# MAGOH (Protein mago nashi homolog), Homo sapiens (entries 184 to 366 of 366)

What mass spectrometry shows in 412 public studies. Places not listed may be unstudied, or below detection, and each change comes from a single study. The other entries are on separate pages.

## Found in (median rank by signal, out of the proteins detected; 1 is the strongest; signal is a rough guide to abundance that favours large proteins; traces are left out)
- UM-UC-3 cells | no. 1400 of 4100 (2 studies, 850 to 1900)
- foreskin fibroblasts | no. 1800 of 7200 (1 study)
- H226 cells | no. 1200 of 3100 (1 study)
- C-33 A cells | no. 800 of 1400 (1 study)
- colorectal tumor | no. 1900 of 8000 (2 studies, 1300 to 2600)
- HPAC cells | no. 1100 of 2400 (1 study)
- MCF10A cells | no. 1700 of 6000 (6 studies, 650 to 4500)
- neural stem cells | no. 2000 of 8400 (2 studies, 780 to 3200)
- coronary artery endothelial cells | no. 1200 of 3100 (1 study)
- OCI cells | no. 1100 of 2600 (1 study)
- iPSC-derived midbrain progenitor cells | no. 1800 of 6700 (1 study)
- BeWo b30 cells | no. 1300 of 3400 (1 study)
- pericytes (Homo sapiens with Severe acute respiratory syndrome coronavirus 2) | no. 1800 of 6500 (1 study)
- SUIT-2 cells | no. 1100 of 2500 (1 study)
- kidney | no. 1400 of 3900 (3 studies, 1100 to 1900)
- monocyte-derived mature dendritic cells | no. 1400 of 3900 (1 study)
- BEAS-2B cells | no. 1100 of 2500 (1 study)
- exocrine pancreas parenchyma | no. 1700 of 5900 (1 study)
- NCH82 cells | no. 1200 of 2600 (1 study)
- SK-BR-3 cells | no. 1700 of 5600 (3 studies, 1200 to 2700)
- thoracic aorta | no. 1900 of 6800 (1 study)
- endometrium | no. 1500 of 4000 (1 study)
- Hs 766T cells | no. 1200 of 2700 (1 study)
- cortical organoids | no. 1500 of 4100 (2 studies, 860 to 2100)
- RPE1 cells | no. 1600 of 4200 (2 studies, 1400 to 1800)
- cancer cell lines | no. 2100 of 7300 (1 study)
- monocyte-derived mature dendritic cells (Homo sapiens with Human alphaherpesvirus 1) | no. 1500 of 3900 (1 study)
- HCCLM3 cells | no. 1800 of 5800 (1 study)
- pancreatic stroma | no. 1800 of 5300 (1 study)
- placental villi | no. 1400 of 3200 (1 study)
- DLD-1 cells | no. 2200 of 8100 (2 studies, 1100 to 3300)
- Ramos cells | no. 1600 of 4300 (2 studies, 560 to 2600)
- colon goblet cells | no. 2000 of 6800 (1 study)
- bone marrow mesenchymal stem cells | no. 2100 of 7100 (1 study)
- ovary | no. 1500 of 3600 (2 studies, 1400 to 1600)
- mature monocyte-derived dendritic cells | no. 1600 of 3800 (1 study)
- colorectal adenoma | no. 1800 of 5200 (2 studies, 660 to 3000)
- luminal progenitor cells | no. 2000 of 5800 (1 study)
- skin fibroblasts | no. 2100 of 6700 (2 studies, 1600 to 2600)
- SCC61 cells | no. 1500 of 3300 (1 study)
- RMG-1 cells | no. 1300 of 2500 (1 study)
- adrenal gland | no. 1900 of 5600 (2 studies, 1400 to 2500)
- mature monocyte-derived dendritic cells (Homo sapiens with human herpesvirus 1) | no. 1600 of 3800 (1 study)
- kidney tubulointerstitium | no. 2100 of 6800 (1 study)
- SiHa cells | no. 990 of 1400 (1 study)
- N/TERT keratinocytes | no. 1800 of 4700 (1 study)
- CFPAC-1 cells | no. 1300 of 2300 (1 study)
- monocyte-derived mature dendritic cells (Homo sapiens with Human alphaherpesvirus 2) | no. 1600 of 3900 (1 study)
- WI-38 cells | no. 1400 of 2500 (1 study)
- monocyte-derived macrophages | no. 2100 of 5900 (3 studies, 960 to 2800)
- internal thoracic artery endothelial cells | no. 1500 of 3000 (1 study)
- LM2 cells | no. 2400 of 7400 (1 study)
- HT-29 cells | no. 2500 of 8000 (4 studies, 970 to 6400)
- pancreatic cancer cell lines | no. 1700 of 3500 (1 study)
- RD cells | no. 2500 of 7700 (2 studies, 1100 to 3900)
- sputum | no. 1500 of 2600 (1 study)
- MCF7-TR cells | no. 1600 of 3100 (1 study)
- iPSC-derived astrocytes (Homo sapiens with JC polyomavirus) | no. 2600 of 7600 (1 study)
- Huh1 cells | no. 2300 of 5900 (2 studies, 1100 to 3400)
- MOLT-4 cells | no. 2100 of 5000 (1 study)
- osteoblasts | no. 2500 of 7100 (1 study)
- mesenchymal stem cells | no. 2600 of 7500 (1 study)
- heart | no. 1600 of 2800 (1 study)
- HFFF2 cells (Homo sapiens with Human betaherpesvirus 5) | no. 2500 of 6800 (1 study)
- myocardium | no. 2300 of 6000 (1 study)
- placental villi (Homo sapiens with Zika virus) | no. 1700 of 3200 (1 study)
- craniopharyngioma | no. 1800 of 3600 (1 study)
- mature monocyte-derived dendritic cells (Homo sapiens with human herpesvirus 2) | no. 1900 of 3800 (1 study)
- spleen | no. 1700 of 3200 (1 study)
- iPSC-derived cardioids | no. 2100 of 4600 (1 study)
- Patu-T cells | no. 1600 of 2800 (1 study)
- esophagus | no. 2100 of 4700 (2 studies, 2100 to 2200)
- BT-474 cells | no. 2500 of 6100 (3 studies, 1700 to 2700)
- SCC-25 cells | no. 1800 of 3300 (1 study)
- SW480 cells | no. 2900 of 7900 (3 studies, 820 to 3300)
- colon mucosa | no. 2000 of 3300 (1 study)
- paraganglioma | no. 2000 of 3500 (1 study)
- coronary artery smooth muscle cells | no. 2200 of 4000 (1 study)
- cerebral organoids | no. 2900 of 7200 (2 studies, 1700 to 4200)
- mesangial cells | no. 2900 of 6800 (1 study)
- HFFF2 cells | no. 2900 of 6700 (1 study)
- primary hepatocytes | no. 2700 of 5400 (2 studies, 2600 to 2900)
- ABC-1 cells | no. 2200 of 3300 (1 study)
- fibroblasts | no. 2700 of 4700 (3 studies, 660 to 2900)
- midbrain organoids | no. 3100 of 6300 (1 study)
- blood platelets | no. 2500 of 4100 (1 study)
- cerebellum | no. 2500 of 3900 (1 study)
- white matter | no. 3400 of 6900 (1 study)
- HMC3 cells | no. 3900 of 8200 (1 study)
- EA.hy926 cells | no. 3900 of 7900 (2 studies, 3600 to 4100)
- temporal cortex | no. 3300 of 5300 (1 study)
- A2780 cells | no. 3900 of 7600 (2 studies, 3200 to 4600)
- AGS cells | no. 4400 of 6500 (2 studies, 3600 to 5300)

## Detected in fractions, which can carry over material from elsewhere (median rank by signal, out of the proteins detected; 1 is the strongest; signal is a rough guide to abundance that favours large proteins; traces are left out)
- HEK293 cells, chromatin | no. 160 of 4500 (1 study)
- HEK293 cells, nucleoplasm | no. 190 of 4000 (1 study)
- mammary epithelial cells, ribosomes | no. 100 of 880 (1 study)
- THP-1 macrophages, culture medium | no. 190 of 1200 (1 study)
- keratinocytes, integrin adhesion complexes | no. 230 of 1500 (1 study)
- HAP1 cells, nucleus | no. 330 of 2400 (1 study)
- MOLM-13 cells, mitochondria | no. 400 of 2100 (1 study)
- MDA-MB-231 cells, culture medium | no. 390 of 1900 (2 studies, 210 to 570)
- kidney organoids, extracellular matrix | no. 550 of 3500 (1 study)
- HEK293 cells, culture medium | no. 480 of 2500 (1 study)
- breast cancer cell lines, culture medium | no. 390 of 1500 (1 study)
- HIPEC cells, extracellular vesicles (Homo sapiens with Human betaherpesvirus 5) | no. 490 of 2300 (1 study)
- MIA PaCa-2 cells, soluble fraction | no. 470 of 2000 (1 study)
- HIPEC cells, extracellular vesicles | no. 510 of 2200 (1 study)
- kidney organoids, cellular fraction | no. 710 of 4100 (1 study)
- NGP cells, plasma membrane | no. 840 of 5500 (1 study)
- JEG-3 cells, extracellular vesicles (Homo sapiens with Zika virus) | no. 460 of 1600 (1 study)
- NLF cells, plasma membrane | no. 760 of 4300 (1 study)
- BLaER1 cells, chromatin | no. 820 of 4800 (1 study)
- engineered vascular tissue, ECM-enriched extract (guanidine) | no. 1200 of 7800 (1 study)
- Expi293F cells, extracellular vesicles | no. 720 of 2900 (1 study)
- HCT116 cells, nucleus | no. 810 of 3500 (1 study)
- HEK293 cells, soluble fraction | no. 910 of 4300 (1 study)
- IMR-5 cells, plasma membrane | no. 940 of 4500 (1 study)
- lung, soluble fraction | no. 670 of 2300 (1 study)
- pancreatic cancer cell lines, nucleus | no. 780 of 2800 (1 study)
- engineered vascular tissue, soluble extract | no. 1500 of 8100 (1 study)
- NB-EBC1 cells, plasma membrane | no. 1200 of 5000 (1 study)
- HEK293T cells, microsomes | no. 1300 of 6400 (1 study)
- neuroblastoma xenograft, plasma membrane | no. 1200 of 4400 (1 study)
- SH-SY5Y cells, plasma membrane | no. 1200 of 4600 (1 study)
- cerebral cortex, microvessels | no. 1500 of 6100 (1 study)
- SK-N-BE(2)-C cells, plasma membrane | no. 1400 of 4900 (1 study)

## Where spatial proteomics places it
- nucleus | HEK293 cells, SGBS adipocytes, CFBE41o- cells
- nucleus/chromatin | U2OS cells
- cytosol, including cytoskeleton | U251 cells

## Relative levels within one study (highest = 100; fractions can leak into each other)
- embryoid bodies 100, embryonic stem cells 84, foreskin fibroblasts 57
- A375 cells 100, G-361 cells 59, RPMI-7951 cells 55, SK-MEL-3 cells 53, down to SK-MEL-1 cells 24
- fractions of neural stem cells: nucleus 100, whole 36, cytosol 32
- fractions of HEK293T cells: microsomes 100, whole 54, REEP5-positive ER membrane vesicles 47
- fractions of HEK293T cells: microsomes 100, SEC61b-positive ER membrane vesicles 29, whole 28

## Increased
- Plasmax vs DMEM culture medium — human CRL-1620 brain cancer cells — 1.6x (n=3)
- cysteine-free medium vs complete medium (24 h) — human HEK293T cells — 1.6x (n=4)
- MG132 vs DMSO in cysteine-free medium — human HEK293T cells — 2.8x (n=4)
- MLN4924 vs DMSO in cysteine-free medium — human HEK293T cells — 2x (n=4)
- hepatocellular carcinoma tumor vs adjacent non-tumor tissue — liver tissue from patients with hepatocellular carcinoma — 1.6x (n=124)
- large cell neuroendocrine carcinoma vs adenocarcinoma — early-stage non-small cell lung cancer tumours — 1.3x (n=10)
- formalin-fixed paraffin-embedded vs fresh frozen preservation — WHO grade I meningioma tumour tissue from patients — 2.1x (n=8)
- 10-fold excess cysteine vs complete medium (24 h) — human SKBR3 cells — 1.6x (n=3)

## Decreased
- osteogenic induction for 14 days vs growth medium (day 0), mock control cells — human ASC/TERT1 adipose-derived mesenchymal stem cells carrying an empty vector — 2x (n=3)
- 3D bioreactor vs 2D plate culture, supermeres — conditioned medium of human DiFi colorectal cancer cells — quantified only in Supermere 2D (n=3)
- 25 µM mitragynine (24 h) vs DMSO vehicle — human HT-29 colorectal adenocarcinoma cells — 2.7x (n=5)
- 50 µM mitragynine (24 h) vs DMSO vehicle — human HT-29 colorectal adenocarcinoma cells — 1.8x (n=5)
- day 60 vs day 5 of maturation, wild type — human iPSC-derived cardiomyocytes — 2.1x (n=3)
- day 13 of differentiation vs day 0 iPSCs — human Ff-I01 iPSCs differentiated into hepatocyte-like cells in 2D culture — 1.5x (n=3)
- day 17 of differentiation vs day 0 iPSCs — human Ff-I01 iPSCs differentiated into hepatocyte-like cells in 2D culture — 1.6x (n=2)
- day 21 of differentiation vs day 0 iPSCs — human Ff-I01 iPSCs differentiated into hepatocyte-like cells in 2D culture — 2.3x (n=3)
- palbociclib (7 days) vs DMSO, in serum-containing medium — human MDA-MB-231 breast cancer cells — 2.3x (n=2)
- palbociclib (7 days) vs DMSO, serum-free medium for the last 24 h — human MDA-MB-231 breast cancer cells — 2x (n=3)
- RMC-7977 (168 h) vs DMSO — human PANC-1 pancreatic cancer cells — 1.5x (n=3)
- day 59 duct-like organoids vs day 13 pancreatic progenitors — pancreatic cells differentiated in vitro from human embryonic stem cell line HUES8 — 1.4x (n=3)
- day 18 vs day 0 of neuronal induction, 2D culture — human ReNcell neural stem cells differentiated into neurons — 2.1x (n=2)
- day 18 vs day 0 of neuronal induction, 3D culture — human ReNcell neural stem cells differentiated into neurons — 1.5x (n=2)
- palbociclib alone (enlarged) vs palbociclib plus Torin1 for 6 days — human RPE1 cells arrested in G1 with palbociclib — 1.4x (n=3)
- FT671 vs DMSO, undifferentiated — human SH-SY5Y neuroblastoma cells — 1.5x (n=3)
- reconditioning with whole blood vs decellularized — tissue-engineered human veins — 1.3x (n=15)

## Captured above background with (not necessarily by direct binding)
- anti-SND1 pull-down vs IgG, uninfected cells — co-immunoprecipitations from human A549-ACE2 cells — 2.8x (n=2)
- anti-SND1 pull-down vs IgG, SARS-CoV-2 infected cells — co-immunoprecipitations from human A549-ACE2 cells — 2.3x (n=2)
- anti-FLAG (FLAG-TCF7L1) pull-down vs IgG control — chromatin immunoprecipitates from doxycycline-induced human H9-TCF7L1 embryonic stem cells — 12x (n=3)
- anti-IGF2BP3 pull-down vs control IgG, tunicamycin — anti-IGF2BP3 or control IgG immunoprecipitates from human HCT116 cells — 17x (n=3)
- RPN1-biotin pull-down vs untagged wild-type control, not cross-linked — streptavidin pull-downs from human HCT116 cells — 3.7x (n=2)
- alkyne probe ABP865 pull-down vs DMSO — streptavidin pull-downs of probe-labelled HEK293 cell lysate — 2.4x (n=3)
- full-length MAGOH pull-down vs anti-FLAG control — anti-FLAG pull-downs from human HEK-293 cells — 1500x (n=3)
- MAGOH-Δ37 pull-down vs anti-FLAG control — anti-FLAG pull-downs from human HEK-293 cells — 980x (n=3)
- SRRM2-mVenus pull-down vs mVenus alone — anti-GFP pull-downs from human HEK293T cells — quantified only in SRRM2 wild type (n=3)
- SRRM2 S1444P-mVenus pull-down vs mVenus alone — anti-GFP pull-downs from human HEK293T cells — quantified only in SRRM2 S1444P (n=3)
- SRSF7-GFP pull-down vs GFP alone, both with DMSO-free untreated cells — anti-GFP pull-downs from human MDA-MB-231 cells expressing SRSF7-GFP vs anti-GFP pull-downs from human MDA-MB-231 cells expressing GFP — 3.1x (n=4)
- anti-GFI1 pull-down vs IgG control — anti-GFI1 or IgG pull-downs from human THP-1 cells — quantified only in THP-1 GFI1 (n=3)

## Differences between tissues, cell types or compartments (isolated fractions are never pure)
- nucleus vs cytosol, resting cells — Homo sapiens CD4+ T cells — 1.9x higher (n=3)
- supermeres vs extracellular vesicle pellet, 2D culture — conditioned medium of human DiFi colorectal cancer cells — 3.8x higher (n=3)
- foreskin fibroblasts vs H9 embryonic stem cells — Homo sapiens — 1.5x lower (n=3)
- foreskin fibroblasts vs HS980 embryonic stem cells — Homo sapiens — 1.3x lower (n=3)
- microsomes vs cell lysate — human HEK293T cells expressing cleavable epitope-tagged REEP5 — 1.8x higher (n=3)
- microsomes vs cell lysate — human HEK293T cells expressing cleavable epitope-tagged SEC61b — 3.1x higher (n=3)
- nucleus vs whole cell input — human neural stem cells — 2.6x higher (n=4)
- nucleus vs cytosol — human neural stem cells — 3x higher (n=4)
- SCC-25 cells vs HSC-6 cells — Homo sapiens — 2x lower (n=3)

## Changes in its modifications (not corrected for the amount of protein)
- K41 ubiquitination (diGly remnant on lysine) (P61326): CCNF knockout vs wild type — human SH-SY5Y cells — 1.8x lower (n=4)
- S106 phosphorylation (P61326): 4 days vs 0 min of differentiation — human pluripotent stem cells differentiating into cerebral organoids — 1.4x higher (n=4)
- S106 phosphorylation (P61326): 8 days vs 0 min of differentiation — human pluripotent stem cells differentiating into cerebral organoids — 1.5x higher (n=4)